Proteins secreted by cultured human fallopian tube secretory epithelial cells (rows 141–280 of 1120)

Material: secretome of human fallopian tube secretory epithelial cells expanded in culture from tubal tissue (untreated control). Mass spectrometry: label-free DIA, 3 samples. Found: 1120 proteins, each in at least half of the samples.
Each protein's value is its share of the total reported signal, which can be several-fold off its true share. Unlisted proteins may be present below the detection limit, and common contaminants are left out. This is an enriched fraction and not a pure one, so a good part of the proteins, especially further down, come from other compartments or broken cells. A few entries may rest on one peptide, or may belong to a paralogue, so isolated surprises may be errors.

Gene name	Share (ppm)	Found in
MYH14	890	3/3
PXDN	890	3/3
RDX	890	3/3
CLIC1	890	3/3
CLSTN1	870	3/3
COTL1	870	3/3
SRGN	850	3/3
ALDH1B1/ALDH1A3	840	3/3
FKBP1A	830	3/3
HSPD1	830	3/3
CD44	810	3/3
RAN	800	3/3
TPM3	800	3/3
ACTN4	800	3/3
ISLR	770	3/3
CD59	760	3/3
RPS8	750	3/3
PGK1	750	3/3
LRRC59	740	3/3
RPLP1	740	3/3
SH3BGRL3	740	3/3
ADH5	730	3/3
TBC1	730	3/3
RPLP2	720	3/3
PDIA6	710	3/3
VCP	710	3/3
CAPN2	710	3/3
PLAU	700	3/3
PTX3	700	3/3
UBAC2	690	2/3
TUBA8/TUBA1A/TUBA3C	690	3/3
CSRP1	680	3/3
MSLN	670	3/3
PLS3	670	3/3
CXCL1	660	3/3
NPPB	660	3/3
NID2	660	3/3
RPLP0	660	3/3
IGFBP5	660	3/3
HNRNPA1L2/HNRNPA1L3/HNRNPA1	650	3/3
PA2G4	650	3/3
RPL14	640	3/3
GSN	640	3/3
SPINT1	640	3/3
SERPINH1	640	3/3
RRBP1	630	3/3
LDHB	630	3/3
YWHAE	620	3/3
ATP5F1A	610	3/3
MAN2A1	610	3/3
RPL27A	600	3/3
PLEC	590	3/3
LAMA4	590	3/3
GDI2	590	3/3
EML5	590	3/3
MVP	580	3/3
FAM3C	570	3/3
COL6A5	570	3/3
IGFBP6	570	3/3
FANCM	560	3/3
RPSA/RPSA2	560	3/3
RPS3	550	3/3
RPS6	550	3/3
MDH2	540	3/3
CCN1	540	3/3
HSPB1	540	3/3
LTBP2	540	3/3
GNA12/GNA13	530	2/3
AHNAK	530	3/3
SERPING1	530	3/3
C1S	530	3/3
SLC25A4/SLC25A5/SLC25A31/…	530	3/3
PRDX5	520	3/3
NT5E	520	3/3
LASP1	520	3/3
NUCB1	520	3/3
JUP	520	3/3
TPM2	520	3/3
RPL11	510	3/3
HLA-C	510	3/3
TLN1	500	3/3
HLA-A/HLA-G/HLA-B/…	500	3/3
ATP1A1	490	3/3
ARF4	490	3/3
RPL3	480	3/3
RPS25	480	3/3
RPL18	480	3/3
TUBA4A	480	3/3
RACK1	480	3/3
GNAI2	470	3/3
CAPZA1/CAPZA2	470	3/3
ITGAV	470	3/3
DCN	470	3/3
ERH	460	3/3
KLK10	460	3/3
YWHAG	460	3/3
CST6	460	3/3
CCT3	460	3/3
CLTCL1/CLTC	460	3/3
HMGA1	450	3/3
PSMB6	450	3/3
ABCB6	450	3/3
HSPA1A/HSPA1L	450	3/3
PLOD1	450	3/3
MMP10	440	3/3
ARPC5	440	3/3
ITGB1	440	3/3
FLNB	440	3/3
UVSSA	440	3/3
ACTR3	430	3/3
WDR1	430	3/3
DDX5/DDX17	430	3/3
MAPK7	430	3/3
NCL	430	3/3
MET	430	3/3
NME1/NME2	430	3/3
LOX	420	3/3
GREM1	420	3/3
CCT6A	420	3/3
HSPE1	420	3/3
RPL23	420	3/3
DNAH8	410	3/3
LMNA	410	3/3
PSG5	410	3/3
RPS9	410	3/3
CCL2	410	3/3
CD81	410	3/3
CDH13	410	3/3
VCL	410	3/3
PGD	410	3/3
ESM1	410	3/3
STC2	410	3/3
YWHAQ	410	3/3
RPL6	400	3/3
ST13	400	3/3
NID1	390	3/3
TUBB6	390	3/3
RPS19	390	3/3
TXNRD1	390	3/3
EEF1D	380	3/3